**Gallus gallus RPL36A – Large ribosomal subunit protein eL42**

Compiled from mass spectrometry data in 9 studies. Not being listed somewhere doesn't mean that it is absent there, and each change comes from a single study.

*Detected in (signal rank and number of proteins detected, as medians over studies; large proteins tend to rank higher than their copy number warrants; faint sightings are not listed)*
- chondrogenic micromass culture; no. 180 of 5900 (1 study)
- embryonic fibroblasts; no. 220 of 2300 (1 study)
- liver; no. 510 of 5300 (1 study)
- brain; no. 850 of 6300 (1 study)
- skeletal muscle; no. 380 of 1000 (1 study)
- bursa of Fabricius (Gallus gallus with Reticuloendotheliosis virus); no. 890 of 5600 (1 study)
- DT40 cells; no. 1400 of 5100 (2 studies, 810 to 2000)

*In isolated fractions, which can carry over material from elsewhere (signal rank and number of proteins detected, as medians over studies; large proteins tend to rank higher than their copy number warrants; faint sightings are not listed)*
- DT40 cells, chromatin; no. 1200 of 4200 (1 study)

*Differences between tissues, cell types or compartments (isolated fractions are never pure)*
- migrasomes (collagen) vs cell body, in Gallus gallus embryo cells: 4.2× higher (n=3)